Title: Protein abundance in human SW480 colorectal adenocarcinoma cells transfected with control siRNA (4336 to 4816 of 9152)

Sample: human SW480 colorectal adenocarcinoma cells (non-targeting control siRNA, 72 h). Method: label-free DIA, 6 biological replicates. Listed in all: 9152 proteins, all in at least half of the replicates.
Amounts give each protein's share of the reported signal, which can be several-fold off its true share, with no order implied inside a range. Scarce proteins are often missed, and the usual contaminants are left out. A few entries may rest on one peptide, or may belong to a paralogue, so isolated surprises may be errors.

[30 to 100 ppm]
• AGTRAP
• AHCYL2
• ALG1
• ARFGEF2
• ARFIP2
• ARID2
• ARRB2
• ATG2A
• ATP11A
• ATP9A
• BAZ2A
• C17orf75
• C8orf82
• CAAP1
• CD74
• COPRS
• CORO7
• CSPP1
• DMAP1
• EI24
• ELOA
• ERI3
• FEM1B
• GBA1
• GLE1
• GNPDA2
• LARP7
• LENG8
• LPCAT1
• MAP7D3
• MELTF
• MFAP1
• MSX1
• NEMP1
• NFATC3
• NT5C
• PARD3
• PCBD2
• PNPLA2
• POFUT2
• POGLUT3
• POLG2
• PPP3R1
• PSMG4
• PTPMT1
• RASAL2
• RPP14
• RPTOR
• RSRC2
• SDE2
• SH3BGRL2
• SIGIRR
• SLC31A1
• SLC35C1
• SMARCD3
• SPRYD7
• SQLE
• STX16
• TAF7
• TIMM8B
• TMEM201
• TRAF6
• TRIM3
• UBE2D1
• WAC
• WBP4

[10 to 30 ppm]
• ABCB10
• ABCB6
• ABCB8
• ABHD16A
• ABRAXAS2
• ABT1
• ABTB2
• ACP2
• ACTA1
• ACTR10
• AGFG2
• AIDA
• ALDH3A1
• AMPD3
• ANO10
• AP3M2
• APPBP2
• ARHGAP23
• ARHGAP42
• ARHGEF10
• ARHGEF12
• ARL6IP6
• ASDURF
• ASRGL1
• ATG101
• ATN1
• ATP6V0D2
• AXIN1
• B4GALT5
• BABAM2
• BAG5
• BARD1
• BCAS4
• BCR
• BET1
• BICD1
• BRCA1
• BRWD1
• BUB1
• C1orf198
• C4A
• CALCOCO1
• CAMK2G
• CAMSAP3
• CAPN5
• CASKIN2
• CASP2
• CASTOR2
• CBLL1
• CBS
• CCDC185
• CD320
• CDC45
• CDCA3
• CDH3
• CDK16
• CDR2L
• CENATAC
• CEP170B
• CEP89
• CHAF1A
• CHD1L
• CHID1
• CHRAC1
• CHST11
• CHST14
• CKS2
• CMBL
• CNOT11
• CNOT6
• CNOT7
• CNPY3
• COBL
• COG1
• COQ8B
• COX15
• COX16
• CRBN
• CTDP1
• CTU1
• CTU2
• CUEDC2
• CWC25
• CWC27
• D2HGDH
• DGKA
• DHODH
• DHTKD1
• DHX38
• DIAPH2
• DNAJB14
• DNAJC1
• DNLZ
• DOCK6
• DOK1
• DPCD
• DPH5
• DST
• DVL1
• DVL3
• DYNLT3
• EFR3A
• EHBP1
• EHBP1L1
• ELMOD2
• ELOVL5
• ELP6
• EP400
• ERC1
• ERG28
• ERI1
• ESPN
• EXPH5
• EXTL3
• EZH2
• FAM120B
• FAM133A
• FAM83H
• FANCM
• FOCAD
• FOSL1
• FRMD8
• FRYL
• FZD2
• GABPA
• GDAP2
• GFER
• GGA1
• GK
• GLI3
• GLIPR2
• GMFG
• GPATCH11
• GRK6
• GTF2E1
• GTF2E2
• GTF2H3
• GTSE1
• HDAC3
• HDGFL3
• HEATR3
• HECTD1
• HOOK1
• HOOK3
• HPS6
• HSD17B8
• HYCC1
• INTS14
• INTS4
• IRAK4
• IRF2BP1
• IRF2BPL
• IRS2
• ISCU
• ITGA5
• ITSN2
• JTB
• KALRN
• KHDRBS3
• KIAA1143
• KIAA2013
• KIF20A
• KLHDC4
• KMT2A
• KNTC1
• LAMA5
• LAMC1
• LARP1B
• LCN2
• LENG9
• LGALS4
• LGMN
• LRRC1
• LYSMD2
• MAN2B1
• MAP3K2
• MAP4K5
• MAPRE3
• MCRIP1
• MCRS1
• MDC1
• MEAF6
• MED10
• MED13
• MEF2D
• METTL3
• METTL5
• MFN1
• MGAT1
• MGAT2
• MGST1
• MIA3
• MID1
• MIEF2
• MIOS
• MITD1
• MMP14
• MOB2
• MON2
• MPP7
• MRGBP
• MRPL30
• MRPL55
• MRTFB
• MTG1
• MTMR6
• MYBL2
• MYO1E
• MYO9B
• NAT14
• NBEAL2
• NCDN
• NDUFV3
• NFIA
• NFRKB
• NGLY1
• NIBAN1
• NKAP
• NMRAL1
• NOA1
• NR2C2AP
• NRDE2
• NSD3
• NSUN4
• NT5C3B
• NUCKS1
• NUDT14
• NUDT2
• NUP42
• OAS3
• ODR4
• OSBPL1A
• OTUD4
• P3H1
• PACSIN3
• PAPOLG
• PATJ
• PCNX4
• PCYOX1L
• PDF
• PDXP
• PEX6
• PHF10
• PHKA2
• PHLDA2
• PIGS
• PIK3C3
• PIKFYVE
• PITRM1
• PKLR
• PLD2
• PLEKHA7
• PLXNA1
• PLXND1
• POGLUT1
• POLE
• POLG
• POLR2J
• POLR3C
• POLR3E
• POLR3F
• POM121C
• POP7
• PPIC
• PPOX
• PPP6R2
• PPT1
• PRAG1
• PRPF18
• PRPF39
• PRTFDC1
• PRXL2A
• PTK2B
• PTP4A2
• PXMP4
• RAB27A
• RAB5IF
• RABGAP1L
• RAD18
• RAD51AP1
• RAPH1
• RASA2
• RBM12B
• RBM19
• RBM48
• RBM5
• RBMXL1
• RBPJ
• RCCD1
• RCOR3
• REEP6
• RHBDD2
• RHOF
• RIGI
• RIOX2
• RLBP1
• RMND1
• RNF149
• RPS6KA2
• RREB1
• RRP7A
• RUFY2
• RUSF1
• S100P
• SACS
• SAV1
• SCLY
• SEL1L
• SELENOI
• SETD2
• SETDB1
• SFSWAP
• SGPP1
• SIRT5
• SKA3
• SLBP
• SLC25A32
• SLC36A4
• SLC7A6
• SMARCA2
• SMG1
• SMG7
• SMURF1
• SMURF2
• SNF8
• SNTB1
• SNX30
• SNX8
• SPAG1
• SPEN
• SPG11
• SPIN1
• SRC
• SRCAP
• SSR3
• SSU72
• STAG1
• STAT6
• SUDS3
• SUGP1
• SULT2B1
• SUN2
• SUPT7L
• SZRD1
• TARBP2
• TARS2
• TAX1BP1
• TBC1D1
• TBC1D10A
• TBC1D2
• TBC1D22A
• TBC1D5
• TBK1
• TCF7
• TEFM
• TEP1
• TGFB1I1
• THNSL1
• THOC7
• THUMPD1
• TIAM1
• TIMELESS
• TIMM29
• TM9SF1
• TMED8
• TMEM126A
• TMEM70
• TNFRSF12A
• TNK1
• TOR1A
• TOR3A
• TREX1
• TRIM11
• TRIM32
• TSPYL2
• TUBGCP4
• TYW5
• UAP1L1
• UBAP1
• UBASH3B
• UBE2D2
• URI1
• USP13
• USP28
• USP48
• UTP25
• UTRN
• VAMP5
• VPS28
• VPS35L
• VPS41
• VPS8
• VWA8
• WASF1
• WASHC4
• WDR44
• WDR45B
• WNT5A
• WWTR1
• XIAP
• YJU2
• YRDC
• ZDHHC13
• ZFP36L1
• ZFP91
• ZFYVE9
• ZMIZ1
• ZMYM4
• ZNF148
• ZNF350
• ZNF385A
• ZNF431
• ZNF512
• ZNF598
• ZNF644